## mRpS9 – Mitochondrial ribosomal protein S9, Drosophila melanogaster

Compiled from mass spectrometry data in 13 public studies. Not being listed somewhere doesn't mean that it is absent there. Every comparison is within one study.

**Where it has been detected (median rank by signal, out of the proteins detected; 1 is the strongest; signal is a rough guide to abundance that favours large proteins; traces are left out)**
flight muscle [no. 460 of 2200 (1 study)]
whole body [no. 1700 of 4900 (2 studies, 1300 to 2200)]
embryo [no. 1100 of 1600 (1 study)]
prepupa [no. 2500 of 6900 (1 study)]
larva [no. 2300 of 5100 (2 studies, 1700 to 2900)]
head [no. 2500 of 5800 (2 studies, 2400 to 2700)]
midgut [no. 1600 of 2400 (1 study)]
testis [no. 2700 of 5700 (1 study)]

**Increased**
P. entomophila infection (6 h) vs uninfected — dissected guts of adult male Drosophila melanogaster — 1.5x (n=5)

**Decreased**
salm knockdown vs wild type — indirect flight muscles of adult Drosophila melanogaster — 2x (n=2)

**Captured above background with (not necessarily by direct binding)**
UV crosslinked vs non-crosslinked — oligo-dT polyA+ RNA pull-downs from Drosophila S2 cells — 3.5x (n=3)
poly(I:C) vs poly(C) — nucleic acid affinity pull-downs from lysates of Drosophila melanogaster S2 cells — 2.1x (n=4)

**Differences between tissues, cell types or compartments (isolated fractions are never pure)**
jump muscle vs flight muscle — Drosophila melanogaster — 3.3x lower (n=2)